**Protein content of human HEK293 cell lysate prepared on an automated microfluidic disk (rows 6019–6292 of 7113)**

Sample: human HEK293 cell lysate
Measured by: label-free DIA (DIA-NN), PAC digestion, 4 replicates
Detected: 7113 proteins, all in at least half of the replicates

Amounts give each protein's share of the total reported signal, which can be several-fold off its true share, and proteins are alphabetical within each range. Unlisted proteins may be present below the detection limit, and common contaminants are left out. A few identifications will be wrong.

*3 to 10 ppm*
ACBD5
ACOX3
ADAM10
ADAM9
AKAP5
ALG14
AMMECR1L
ANKRD11
APPL2
ARHGAP18
ARHGAP26
ARHGAP32
ARHGEF6
ART5
ARVCF
ASXL1
ATF2
ATF6
ATG13
ATN1
ATP7A
B4GALT1
BBS4
BCAP29
BCL2L11
BCL2L12
BCORL1
BEND3
BICRA
BLTP2
BLTP3A
BRAF
C1GALT1
C2orf69
CACUL1
CAMSAP1
CAPN7
CASTOR2
CCDC174
CCP110
CDC25C
CDC37L1
CDH1
CDR2L
CHPF
CHPF2
CIC
CLCN7
CLSPN
COQ5
CPE
CPNE2
CRIP2
DDHD1
DDX19B
DENND5B
DGLUCY
DGUOK
DHDDS
DHRS3
DMD
DMXL2
DNAJB2
DPH1
DXO
ECD
EGFR
EIF2AK1
EIF4H
ELF1
ELFN1
EML3
ENDOG
EP400P1
EPC2
EPDR1
EPHB4
ERICH5
ERLEC1
FAM114A1
FAM120C
FAM76A
FANCG
FARP1
FBRSL1
FBXL15
FBXO30
FHIT
FMNL3
FOCAD
FOXO1
FOXO6
FPGS
FPGT
FRMD8
FSTL1
GALK2
GDAP2
GFOD2
GFPT2
GNAO1
GNAZ
GTF2H3
GUSB
GZF1
HACE1
HASPIN
HECA
HOXA11
HOXA13
HOXC11
HOXC9
HPS3
HTATIP2
IBTK
ID4
IFT56
IL17RA
INPP1
INPP5B
KANSL2
KDM2B
KIF5A
KLC3
KLHL12
LETMD1
LIMS1
LIPT2
LMCD1
LMOD1
LPGAT1
LRCH1
LRCH3
LRRC14
LRRC8E
MED21
MED26
MEF2A
MEGF8
MERTK
METAP1D
MIB1
MINDY1
MKNK1
MLLT10
MON1A
MRC2
MTFMT
MTFR1L
MTO1
MUL1
MYSM1
NAA80
NADSYN1
NCOA1
NCOA6
NDRG4
NDUFB2
NEK4
NET1
NFATC4
NKX2-5
NPAT
OSBPL10
PASK
PCGF3
PDLIM4
PHLDB1
PHLDB2
PIGO
PITPNC1
PLCD3
PLEKHM2
PLPP6
POGK
PPP1R35
PRDM10
PRKAB1
PRR36
PRXL2B
PTOV1
PTPRK
PUSL1
PXDN
R3HCC1L
RAB11FIP2
RAB32
RAB34
RAB3B
RAC2
RAD9A
RALGAPA2
RAP2C
RAPGEF1
RASA2
RASSF8
RBM41
RBPMS
ROBO1
RPP40
RSAD1
SCAP
SDC4
SDCCAG8
SDHC
SELENOM
SENP6
SEPTIN10
SGK3
SH3D19
SHB
SHCBP1
SKA2
SLC27A3
SLC9A1
SMG7
SMUG1
SMYD4
SNAPC5
SNCG
SSH3
SSX2IP
STBD1
STXBP5
SUMF1
SYVN1
TAFAZZIN
TANC2
TBC1D17
TCF12
TCF3
TCTN3
TDRD12
TEAD1
TEPSIN
THG1L
TICRR
TM7SF2
TMED3
TMEM102
TMEM68
TPRG1L
TRIM41
TRPS1
TSPAN6
TTC21B
TUSC1
TXNDC16
TYW1
UBL7
UBTD1
UHRF2
UNC13B
URGCP
USP42
VEZF1
VMA12
VPS13B
WASF3
WEE1
WLS
WRN
ZBTB8OS
ZDBF2
ZFAND5
ZFYVE9
ZNF106
ZNF219
ZNF507
ZNF668
ZNF724
ZNF770
ZNF800
ZNHIT3